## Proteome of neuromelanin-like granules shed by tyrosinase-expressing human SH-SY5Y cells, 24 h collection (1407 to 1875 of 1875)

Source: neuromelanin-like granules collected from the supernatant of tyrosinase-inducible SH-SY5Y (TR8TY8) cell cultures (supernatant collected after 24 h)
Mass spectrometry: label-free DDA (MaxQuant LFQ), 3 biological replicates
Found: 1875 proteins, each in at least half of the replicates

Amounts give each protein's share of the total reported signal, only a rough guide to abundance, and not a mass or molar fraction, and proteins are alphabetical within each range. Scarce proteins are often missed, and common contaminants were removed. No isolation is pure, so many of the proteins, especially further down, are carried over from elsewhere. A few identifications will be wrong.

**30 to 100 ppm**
ABHD10  annotated in: mitochondrion
ACADM  annotated in: mitochondrion
ACAT1  annotated in: mitochondrion
ACO1  annotated in: cytoplasm and cytosol
ADD1  annotated in: cytoplasm and cytoskeleton
AGPAT1  annotated in: endoplasmic reticulum
AGPAT5  annotated in: endoplasmic reticulum and nucleus
AHCTF1  annotated in: cytoplasm and nucleus
AK1  annotated in: cytoplasm
AK4  annotated in: mitochondrion
AKR7A2  annotated in: mitochondrion and Golgi
ALG2  annotated in: endoplasmic reticulum
AP3M1  annotated in: Golgi and cytoplasmic vesicle membrane
API5  annotated in: nucleus and cytoplasm
APP  annotated in: cell membrane and membrane
ARF6  annotated in: cytoplasm and cytosol
ARFIP1  annotated in: Golgi
ARHGAP36
ARID1A  annotated in: nucleus
ARL3  annotated in: Golgi and cytoplasm
ARL8B  annotated in: late endosome membrane and lysosome
ARPC5  annotated in: cytoplasm and cytoskeleton
ATP6AP2  annotated in: endoplasmic reticulum and lysosome
ATXN10  annotated in: cytoplasm and perinuclear region
AUP1  annotated in: endoplasmic reticulum and lipid droplet
B3GLCT  annotated in: endoplasmic reticulum
BCAS2  annotated in: nucleus and nucleolus
BID  annotated in: cytoplasm and mitochondrion
BLVRA  annotated in: cytoplasm and cytosol
BMS1  annotated in: nucleus and nucleolus
BROX  annotated in: nucleus
BYSL  annotated in: cytoplasm and nucleus
CACNA2D2  annotated in: membrane
CAD  annotated in: cytoplasm and nucleus
CARS1  annotated in: cytoplasm
CCDC90B  annotated in: mitochondrion
CD2BP2  annotated in: cytoplasm and nucleus
CDC16  annotated in: cytoplasm and cytoskeleton
CDCA5  annotated in: nucleus and chromosome
CDK11B/CDK11A  annotated in: cytoplasm and nucleus
CDK2  annotated in: cytoplasm and cytoskeleton
CDK5  annotated in: cytoplasm and nucleus
CDK5RAP3  annotated in: endoplasmic reticulum and cytoplasm
CEBPZ  annotated in: nucleus
CELF1  annotated in: nucleus and cytoplasm
CETN2  annotated in: cytoplasm and cytoskeleton
CLINT1  annotated in: cytoplasm and perinuclear region
CLU  annotated in: secreted and cytoplasm
CNDP2  annotated in: cytoplasm
CNTN1  annotated in: cell membrane
COMMD3  annotated in: cytoplasm and nucleus
COPS2  annotated in: cytoplasm and nucleus
COPS7B  annotated in: cytoplasm and nucleus
CORO1A  annotated in: cytoplasm and cytoskeleton
CORO1C  annotated in: cell membrane and cell projection
CPSF3  annotated in: nucleus
CPT2  annotated in: mitochondrion
CRABP2  annotated in: cytoplasm and endoplasmic reticulum
CRK  annotated in: cytoplasm and cell membrane
CSRP2  annotated in: nucleus
CSTF2/CSTF2T  annotated in: nucleus
CTDNEP1  annotated in: endoplasmic reticulum and nucleus
CTNNA1  annotated in: cytoplasm and cytoskeleton
CTNNB1  annotated in: cytoplasm and nucleus
CTNNBL1  annotated in: nucleus and cytoplasm
CTPS1  annotated in: cytoplasm and cytosol
CTPS2
CTTN  annotated in: cytoplasm and cytoskeleton
CUL1
CUL3  annotated in: nucleus and Golgi
CXADR  annotated in: cell membrane and basolateral cell membrane
CYFIP1/CYFIP2  annotated in: cytoplasm and perinuclear region
DCTPP1  annotated in: mitochondrion and nucleus
DDX47  annotated in: nucleus and nucleolus
DDX50  annotated in: nucleus and nucleolus
DDX52  annotated in: nucleus and nucleolus
DGAT1  annotated in: endoplasmic reticulum
DHPS
DHX30  annotated in: cytoplasm and mitochondrion
DIS3  annotated in: cytoplasm and nucleus
DNAJC13  annotated in: early endosome and early endosome membrane
DNTTIP2  annotated in: nucleus and nucleolus
DPF2  annotated in: nucleus and cytoplasm
DPY19L3  annotated in: endoplasmic reticulum
DYNLRB1/DYNLRB2  annotated in: cytoplasm and cytoskeleton
EBNA1BP2  annotated in: nucleus and nucleolus
EIF2B1  annotated in: cytoplasm and cytosol
EIF4G1  annotated in: cytoplasm and nucleus
EIF4G2
ENAH  annotated in: cytoplasm and cytoskeleton
ENO2  annotated in: cytoplasm and cell membrane
ERGIC3  annotated in: endoplasmic reticulum and Golgi
ESD  annotated in: cytoplasm and cytoplasmic vesicle
ETFB  annotated in: mitochondrion
EXOSC10  annotated in: cytoplasm and nucleus
EXOSC3  annotated in: cytoplasm and nucleus
EXOSC8  annotated in: cytoplasm and nucleus
FAM50A  annotated in: nucleus
FERMT3  annotated in: cell projection and podosome
FLNB  annotated in: cytoplasm and cell cortex
FLVCR1  annotated in: cell membrane and mitochondrion
FUBP3  annotated in: nucleus
FUNDC2  annotated in: mitochondrion and nucleus
GATAD2B  annotated in: nucleus and chromosome
GET4  annotated in: cytoplasm and cytosol
GHITM  annotated in: mitochondrion
GID8  annotated in: cytoplasm and nucleus
GLG1  annotated in: Golgi and cytoplasm
GLS  annotated in: mitochondrion and cytoplasm
GNA11  annotated in: cell membrane and cytoplasm
GNL1
GNPDA1  annotated in: cytoplasm
GORASP2  annotated in: Golgi and endoplasmic reticulum
GPAT4  annotated in: endoplasmic reticulum
GPC2  annotated in: cell membrane and secreted
GPR107  annotated in: cell membrane and Golgi
GPS1  annotated in: cytoplasm and nucleus
GRHPR
GRPEL1  annotated in: mitochondrion
GXYLT1  annotated in: membrane
HCCS  annotated in: mitochondrion and membrane
HDHD5
HIBADH  annotated in: mitochondrion
HIF1AN  annotated in: nucleus and cytoplasm
HSDL1  annotated in: mitochondrion
HSPBP1
HUWE1  annotated in: cytoplasm and nucleus
IARS2  annotated in: mitochondrion
IDH1  annotated in: cytoplasm and cytosol
IGF2BP3  annotated in: nucleus and cytoplasm
IK  annotated in: nucleus and nucleoplasm
IMP4  annotated in: nucleus and nucleolus
IST1  annotated in: cytoplasmic vesicle and cytoplasm
ITGA2  annotated in: membrane
ITPR1  annotated in: endoplasmic reticulum and cytoplasmic vesicle
KIAA2013  annotated in: membrane
KIF21A  annotated in: cytoplasm and cytoskeleton
KLC1  annotated in: cell projection and growth cone
LANCL1  annotated in: cytoplasm and cell membrane
LEO1  annotated in: nucleus
LPGAT1  annotated in: endoplasmic reticulum
LRRC8A  annotated in: cell membrane and lysosome
MAK16  annotated in: nucleus and nucleolus
MAN1A2  annotated in: Golgi
MAPK1  annotated in: cytoplasm and cytoskeleton
MBD3  annotated in: nucleus and chromosome
MCU  annotated in: mitochondrion
MDC1  annotated in: nucleus and chromosome
MED20  annotated in: nucleus
MFAP4  annotated in: secreted and extracellular space
MFF  annotated in: mitochondrion and peroxisome
MGAT2  annotated in: Golgi
MGAT5  annotated in: Golgi and secreted
MIA3  annotated in: endoplasmic reticulum
MPHOSPH10  annotated in: nucleus and nucleolus
MRPL1  annotated in: mitochondrion
MRPL13  annotated in: mitochondrion
MRPL16  annotated in: mitochondrion
MRPL24  annotated in: mitochondrion
MRPL28  annotated in: mitochondrion
MRPL39  annotated in: mitochondrion
MRPL47  annotated in: mitochondrion
MRPL9  annotated in: mitochondrion
MRPS2  annotated in: mitochondrion
MRPS23  annotated in: mitochondrion
MRPS33  annotated in: mitochondrion
MRPS35  annotated in: mitochondrion
MRPS7  annotated in: mitochondrion
MYO1B
MYO1C  annotated in: cytoplasm and nucleus
NAA15  annotated in: cytoplasm and nucleus
NAE1  annotated in: cell membrane
NAMPT  annotated in: nucleus and cytoplasm
NAXE  annotated in: mitochondrion and secreted
NDC1  annotated in: nucleus and nuclear pore complex
NDUFA10  annotated in: mitochondrion
NELFB  annotated in: nucleus
NHERF1  annotated in: cytoplasm and apical cell membrane
NIF3L1  annotated in: cytoplasm and nucleus
NOL6  annotated in: nucleus and nucleolus
NPLOC4  annotated in: cytoplasm and cytosol
NPTN  annotated in: cell membrane and postsynaptic density
NQO1  annotated in: cytoplasm and cytosol
NRAS/KRAS/HRAS  annotated in: cell membrane and Golgi
NSF  annotated in: cytoplasm
NSMCE1  annotated in: nucleus and chromosome
NUDT1  annotated in: cytoplasm and cytosol
NUP85  annotated in: nucleus and nuclear pore complex
NUTF2  annotated in: cytoplasm and cytosol
OSBPL8  annotated in: endoplasmic reticulum and nucleus
OXA1L  annotated in: mitochondrion
OXSR1  annotated in: cytoplasm
PAF1  annotated in: nucleus
PAFAH1B2  annotated in: cytoplasm
PANX1  annotated in: cell membrane and endoplasmic reticulum
PCYT1A/PCYT1B  annotated in: cytoplasm and cytosol
PDCD4  annotated in: nucleus and cytoplasm
PDHA1  annotated in: mitochondrion
PDS5A  annotated in: nucleus
PEX11B  annotated in: peroxisome
PEX16  annotated in: peroxisome
PFAS  annotated in: cytoplasm
PFDN6
PFKL  annotated in: cytoplasm
PHF21A  annotated in: nucleus
PI4K2A  annotated in: Golgi and membrane raft
PIGG  annotated in: endoplasmic reticulum
PIGO  annotated in: endoplasmic reticulum
PLRG1  annotated in: nucleus
PMPCA  annotated in: mitochondrion
PMPCB  annotated in: mitochondrion
PNO1  annotated in: nucleus and nucleolus
PNP  annotated in: cytoplasm
POGLUT3  annotated in: endoplasmic reticulum
POLDIP3  annotated in: nucleus and cytoplasm
POLR2B  annotated in: nucleus
PPM1L  annotated in: membrane
PPP2R5E  annotated in: cytoplasm
PPP4C  annotated in: cytoplasm and nucleus
PRKAR2A  annotated in: cytoplasm and cell membrane
PRPF3  annotated in: nucleus
PRPS1/PRPS1L1
PRPSAP2
PSAT1
PSMD10  annotated in: cytoplasm and nucleus
PSMD5
PSME1
PSME2
PTGFRN  annotated in: endoplasmic reticulum and Golgi
PTK7  annotated in: membrane and cell junction
PYGB
QPCTL  annotated in: Golgi
QSOX1  annotated in: Golgi and secreted
RAB13  annotated in: cell membrane and cytoplasmic vesicle membrane
RAB3D  annotated in: cell membrane
RAB8B  annotated in: cell membrane and cytoplasmic vesicle
RAD23B  annotated in: nucleus and cytoplasm
RANGAP1  annotated in: cytoplasm and nucleus
RAP2B  annotated in: recycling endosome membrane
RBM12  annotated in: nucleus
RBM12B
RCL1  annotated in: nucleus and nucleolus
RDH14
RECQL  annotated in: nucleus
RFC5  annotated in: nucleus
RHOG  annotated in: cell membrane
RHOT2  annotated in: mitochondrion
RNF20  annotated in: nucleus
RO60  annotated in: cytoplasm
RP2  annotated in: cell membrane and cell projection
RRAGC/RRAGD  annotated in: cytoplasm and nucleus
RRM1  annotated in: cytoplasm
RRP12  annotated in: nucleus and nucleolus
RRP1B  annotated in: nucleus and nucleolus
RRP7A  annotated in: nucleus and nucleolus
RSL24D1  annotated in: nucleus and nucleolus
SAE1  annotated in: nucleus
SARNP  annotated in: nucleus
SBDS  annotated in: cytoplasm and nucleus
SCAF4  annotated in: nucleus
SCO1  annotated in: mitochondrion
SEC11C  annotated in: endoplasmic reticulum
SEC23A  annotated in: cytoplasmic vesicle and copii-coated vesicle membrane
SEC24C  annotated in: cytoplasmic vesicle and copii-coated vesicle membrane
SEC31A  annotated in: cytoplasm and cytoplasmic vesicle
SERPINB6  annotated in: cytoplasm
SFXN2  annotated in: mitochondrion
SGTA  annotated in: cytoplasm and nucleus
SIN3A  annotated in: nucleus and nucleolus
SLC25A17  annotated in: cytoplasm and peroxisome
SLC25A40  annotated in: mitochondrion
SLC30A1  annotated in: cell membrane and basolateral cell membrane
SLC38A10  annotated in: membrane
SLC44A1  annotated in: cell membrane and mitochondrion
SMARCA1  annotated in: nucleus and chromosome
SMARCD2  annotated in: nucleus
SMCHD1  annotated in: chromosome
SNF8  annotated in: cytoplasm and endosome membrane
SNW1  annotated in: nucleus
SNX6  annotated in: early endosome and early endosome membrane
SNX9  annotated in: cytoplasmic vesicle membrane and cell membrane
SPIN1/SPIN3/SPIN2B/…  annotated in: nucleus and nucleolus
SQLE  annotated in: microsome membrane and endoplasmic reticulum
STAG2  annotated in: nucleus and chromosome
STAU1  annotated in: cytoplasm and rough endoplasmic reticulum
STIM1  annotated in: cell membrane and endoplasmic reticulum
STXBP1  annotated in: cytoplasm and cytosol
SUGT1  annotated in: cytoplasm and nucleus
SUN1  annotated in: nucleus
SUPT5H  annotated in: nucleus
SUPT6H  annotated in: nucleus
SYT1  annotated in: cytoplasmic vesicle and secretory vesicle membrane
TCERG1  annotated in: nucleus
THOC1  annotated in: nucleus and nucleoplasm
THOC5  annotated in: nucleus and cytoplasm
THOC6  annotated in: nucleus
TIMM17B  annotated in: mitochondrion
TIMM21  annotated in: mitochondrion
TIMM29  annotated in: mitochondrion
TIPRL  annotated in: cytoplasm
TMEM115  annotated in: Golgi
TMEM126A  annotated in: mitochondrion
TMEM14C  annotated in: mitochondrion
TMEM230  annotated in: membrane and Golgi
TMEM65  annotated in: cell membrane and mitochondrion
TMEM87A  annotated in: cell membrane and Golgi
TMOD1  annotated in: cytoplasm and cytoskeleton
TOR3A  annotated in: cytoplasm and endoplasmic reticulum
TPST1  annotated in: Golgi
TRAPPC3  annotated in: Golgi and endoplasmic reticulum
TRAPPC4  annotated in: postsynaptic cell membrane and Golgi
TSG101  annotated in: cytoplasm and early endosome membrane
TSR1  annotated in: nucleus and nucleolus
TUBGCP2  annotated in: cytoplasm and cytoskeleton
TWF2  annotated in: cytoplasm and cytoskeleton
TYMS  annotated in: nucleus and cytoplasm
UBA2  annotated in: cytoplasm and nucleus
UFL1  annotated in: endoplasmic reticulum and cytoplasm
UMPS
UPF1  annotated in: cytoplasm and p-body
UQCC2  annotated in: mitochondrion
UQCR10  annotated in: mitochondrion
UQCRQ  annotated in: mitochondrion
USO1  annotated in: cytoplasm and cytosol
USP7  annotated in: nucleus and cytoplasm
UTP14A  annotated in: nucleus and nucleolus
UTP20  annotated in: nucleus and nucleolus
VANGL2  annotated in: cell membrane
VBP1  annotated in: cytoplasm and nucleus
VPS13C  annotated in: mitochondrion and lipid droplet
VPS33B  annotated in: late endosome membrane and lysosome
VPS45  annotated in: Golgi and endosome membrane
WASHC5  annotated in: cytoplasm and cytosol
WDR1  annotated in: cytoplasm and cytoskeleton
WDR12  annotated in: nucleus and nucleolus
WDR82  annotated in: nucleus and chromosome
XPNPEP1  annotated in: cytoplasm and cytosol
XPOT  annotated in: nucleus and cytoplasm

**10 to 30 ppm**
ABCE1  annotated in: cytoplasm and mitochondrion
ACAA1  annotated in: peroxisome
ACO2  annotated in: mitochondrion
ACSL3  annotated in: mitochondrion and peroxisome
ADK  annotated in: nucleus and cytoplasm
ADSS2  annotated in: cytoplasm and mitochondrion
AK2  annotated in: mitochondrion
ALG1  annotated in: endoplasmic reticulum
ANO10  annotated in: cell membrane
AP1G1  annotated in: Golgi and cytoplasmic vesicle
AP1S2  annotated in: Golgi and cytoplasmic vesicle membrane
AP3S1  annotated in: Golgi and cytoplasmic vesicle membrane
ARID2  annotated in: nucleus
ARL2  annotated in: mitochondrion and cytoplasm
B2M  annotated in: secreted and cell surface
BASP1  annotated in: cell membrane and cell projection
BCAT1  annotated in: cytoplasm
BCKDHA  annotated in: mitochondrion
BPNT1
CCDC22  annotated in: endosome and cytoplasm
CEP170  annotated in: cytoplasm and cytoskeleton
CHAMP1  annotated in: nucleus and chromosome
CHPF2  annotated in: Golgi
CHST14  annotated in: Golgi
CLDND1  annotated in: cell junction and tight junction
CMTR1  annotated in: nucleus
CNOT3  annotated in: cytoplasm and nucleus
CPD  annotated in: cell membrane
CUL4B  annotated in: cytoplasm and nucleus
DARS2  annotated in: mitochondrion
DCTN4  annotated in: cytoplasm and cytoskeleton
DDX56  annotated in: nucleus and nucleolus
EIF2A
EIF2AK2  annotated in: cytoplasm and nucleus
EIF5  annotated in: cytoplasm
EMG1  annotated in: nucleus and nucleolus
ERAP1  annotated in: endoplasmic reticulum
EXOC4  annotated in: midbody and midbody ring
FAM234A  annotated in: membrane
FARSB  annotated in: cytoplasm
FBXO7  annotated in: cytoplasm and nucleus
FNTA
FSD1  annotated in: cytoplasm and cytoskeleton
GGCT
GLT8D1  annotated in: membrane
GNL3  annotated in: nucleus and nucleolus
GOLM1  annotated in: Golgi
GRWD1  annotated in: nucleus and nucleolus
GTF2F2  annotated in: nucleus
GTF2H4  annotated in: nucleus
GTF3C4  annotated in: nucleus
HBS1L  annotated in: cytoplasm
HDHD2
HDLBP  annotated in: cytoplasm and nucleus
HMG20A  annotated in: nucleus
HTATSF1  annotated in: nucleus and chromosome
HTRA2  annotated in: mitochondrion and endoplasmic reticulum
IDH3B  annotated in: mitochondrion
INTS7  annotated in: nucleus and chromosome
JPT2  annotated in: cytoplasm and nucleus
KDM3B  annotated in: nucleus
LARP1  annotated in: cytoplasm and cytoplasmic granule
LPCAT1  annotated in: endoplasmic reticulum and Golgi
LRP1  annotated in: cell membrane and membrane
LYPLA2  annotated in: cytoplasm
MAP1A  annotated in: cytoplasm and cytoskeleton
MCUR1  annotated in: mitochondrion
MPST  annotated in: cytoplasm and mitochondrion
MRPS5  annotated in: mitochondrion
MYO5A
NDUFS6  annotated in: mitochondrion
NFIC  annotated in: nucleus
NGDN  annotated in: nucleus and nucleolus
NOC4L  annotated in: nucleus and nucleolus
NOL10  annotated in: nucleus and nucleolus
NUDCD1  annotated in: cytoplasm and nucleus
NUP214  annotated in: nucleus and nuclear pore complex
NXF1  annotated in: nucleus and nucleoplasm
ODR4  annotated in: membrane
PDAP1
PDK1  annotated in: mitochondrion
PEF1  annotated in: cytoplasm and endoplasmic reticulum
PHIP  annotated in: nucleus
PLIN2  annotated in: membrane and lipid droplet
PNPLA8  annotated in: endoplasmic reticulum and mitochondrion
POU2F1/POU2F2/POU2F3  annotated in: nucleus
PPA2  annotated in: mitochondrion
PPAN  annotated in: nucleus and nucleolus
PPP1R10  annotated in: nucleus and chromosome
PUM3  annotated in: nucleus and nucleolus
PVR  annotated in: cell membrane and secreted
QSOX2  annotated in: membrane and secreted
RANBP2  annotated in: nucleus and nuclear pore complex
RFC1  annotated in: nucleus
RFC3  annotated in: nucleus
RNF2  annotated in: nucleus and cytoplasm
SCFD1  annotated in: cytoplasm and endoplasmic reticulum
SEC23IP  annotated in: cytoplasmic vesicle and copii-coated vesicle membrane
SEMA3C  annotated in: secreted
SLC12A4  annotated in: cell membrane
SLU7  annotated in: nucleus and cytoplasm
SMPD4  annotated in: endoplasmic reticulum and Golgi
SPAG9  annotated in: cytoplasm and perinuclear region
STX8  annotated in: membrane
SUCLG2  annotated in: mitochondrion
SYMPK  annotated in: cytoplasm and cytoskeleton
TBPL1  annotated in: cytoplasm and nucleus
TCOF1  annotated in: nucleus and nucleolus
THOC2  annotated in: nucleus and cytoplasm
THOP1  annotated in: cytoplasm
TIMM10  annotated in: mitochondrion
TJP1  annotated in: cell membrane and cell junction
TK1  annotated in: cytoplasm
TMEM126B  annotated in: mitochondrion
TNPO2  annotated in: cytoplasm and nucleus
TP53BP1  annotated in: nucleus and chromosome
TRAPPC5  annotated in: Golgi and endoplasmic reticulum
TTC17  annotated in: cytoplasm and cell membrane
UBR4  annotated in: cytoplasm and cytoskeleton
UBR5  annotated in: nucleus and cytoplasm
VIRMA  annotated in: nucleus and nucleoplasm
VTI1B  annotated in: early endosome membrane and late endosome membrane
XPC  annotated in: nucleus and chromosome
XPO5  annotated in: nucleus and cytoplasm
ZC3HAV1L
ZCCHC3  annotated in: cytoplasm

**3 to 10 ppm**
DDX54  annotated in: nucleus and nucleolus
GMPPB  annotated in: cytoplasm
MKI67  annotated in: chromosome and nucleus
POLR1A  annotated in: nucleus and nucleolus
SAFB2  annotated in: cytoplasm and nucleus